**Homo sapiens SLC15A3 – Solute carrier family 15 member 3**

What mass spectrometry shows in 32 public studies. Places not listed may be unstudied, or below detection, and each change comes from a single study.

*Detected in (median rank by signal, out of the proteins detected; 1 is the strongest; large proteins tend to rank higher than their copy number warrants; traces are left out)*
• microglia; rank 1100 of 7200 (1 study)
• macrophages; rank 940 of 3600 (2 studies, 300 to 1600)
• monocyte-derived macrophages; rank 2000 of 5700 (7 studies, 570 to 4300)
• iPSC-derived macrophages; rank 2000 of 6100 (2 studies, 1000 to 3100)
• carotid atherosclerotic plaque; rank 2100 of 4400 (1 study)
• fibroblasts; rank 3600 of 7600 (1 study)
• THP-1 macrophages; rank 3300 of 5600 (2 studies, 2900 to 3800)
• tumor-associated macrophages; rank 3200 of 4700 (2 studies, 1800 to 4600)
• HMy2.C1R cells; rank 5100 of 7700 (1 study)
• ovarian tumor; rank 5600 of 8900 (1 study)

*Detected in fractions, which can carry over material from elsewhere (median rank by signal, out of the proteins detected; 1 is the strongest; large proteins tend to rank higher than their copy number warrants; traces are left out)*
• P493-6 cells, membranes; rank 260 of 2700 (1 study)

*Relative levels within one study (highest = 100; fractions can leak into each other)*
• fractions of MDA-MB-231 cells: small extracellular vesicles 100, motile vesicles 33, blebbisomes 31, large extracellular vesicles 24

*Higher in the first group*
• human A549 lung epithelial cells carrying an ISG15-promoter Renilla reporter (AIR cells) | wild-type IFN-beta 10x vs mock | quantified only in WT IFNb 10x (n=3)
• human A549 lung epithelial cells carrying an ISG15-promoter Renilla reporter (AIR cells) | IFN-beta deltaS13 1x vs mock | quantified only in dS13 IFNb 1x (n=3)
• human A549 lung epithelial cells carrying an ISG15-promoter Renilla reporter (AIR cells) | IFN-beta deltaS13 10x vs mock | quantified only in dS13 IFNb 10x (n=3)
• cultured human brain endothelial cells | interferon gamma vs untreated | quantified only in Brain IFNγ (n=3)
• surgically resected breast tissue from patients with triple-negative breast cancer | triple-negative breast tumor vs matched adjacent non-tumor tissue | 2.9× (n=9)
• human Calu-3 lung adenocarcinoma cells | ancestral SARS-CoV-2 (3 days) vs UV-inactivated ancestral virus | 9.5× (n=3)
• human Calu-3 lung adenocarcinoma cells | ancestral SARS-CoV-2 (3 days) vs not infected | 11× (n=3)
• human Calu-3 lung adenocarcinoma cells | alpha variant SARS-CoV-2 (3 days) vs not infected | 8.9× (n=3)
• human gingival fibroblasts cultured in vitro | HSV-1 infection 36 h vs 0 h | 5× (n=3)
• human gingival fibroblasts cultured in vitro | HSV-1 infection 48 h vs 0 h | 4.6× (n=3)
• human gingival fibroblasts cultured in vitro | HSV-1 infection 72 h vs 0 h | 5× (n=3)
• human HFF-1 foreskin fibroblasts | HCMV infection (48 h) vs mock, in wild-type cells | quantified only in WT HCMV 48h (n=4)
• proliferative early-passage human IMR90 lung fibroblasts | DMAG-17 (3 days) vs untreated | 2.1× (n=3)
• proliferative early-passage human IMR90 lung fibroblasts | serum starvation (0.01% FBS, 1 day) vs complete medium | 2.4× (n=3)
• cultured human liver endothelial cells | interferon gamma vs untreated | quantified only in Liver IFNγ (n=3)
• cultured human lung endothelial cells | interferon gamma vs untreated | quantified only in Lung IFNγ (n=3)
• human MDA-MB-231 breast cancer cells | PLXNB2 siRNA knockdown vs control siRNA, both as clusters | 2.2× (n=3)
• human NCI-H1944 lung adenocarcinoma cells | IFN-γ (24 h) vs no IFN-γ, both with negative control siRNA | 1.8× (n=3)
• human NCI-H1944 lung adenocarcinoma cells | IFN-γ (48 h) vs no IFN-γ, both with negative control siRNA | 2× (n=3)
• human NCI-H1944 lung adenocarcinoma cells | IFN-γ (24 h) vs no IFN-γ, both with PTP4A1 siRNA | 4× (n=3)
• human NCI-H1944 lung adenocarcinoma cells | IFN-γ (48 h) vs no IFN-γ, both with PTP4A1 siRNA | 5.6× (n=3)

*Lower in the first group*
• human induced pluripotent stem cells 201B7 vs human dermal fibroblasts HDF1388 in culture | iPSC 201B7 vs parental dermal fibroblasts | 2.7× (n=3)
• primary human monocyte-derived macrophages differentiated in vitro from blood CD14+ monocytes | M2a (M-CSF, then IL-4 and IL-13) vs M1 (GM-CSF, then LPS and IFN-γ) | 7.2× (n=4)
• primary human monocyte-derived macrophages differentiated in vitro from blood CD14+ monocytes | M2c (M-CSF, then IL-10) vs M1 (GM-CSF, then LPS and IFN-γ) | 9.8× (n=4)
• human UM-Chor1 chordoma cells expressing Cas9 | TBXT-inhibiting DARPin D4 vs control DARPin E3_5, both with IGFBP3 knockout | quantified only in IGFBP3 KO (n=3)

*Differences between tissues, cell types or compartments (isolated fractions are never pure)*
• extracellular vesicles from human MDA-MB-231 breast cancer cells | MoVes vs small EVs | 2.7× lower (n=3)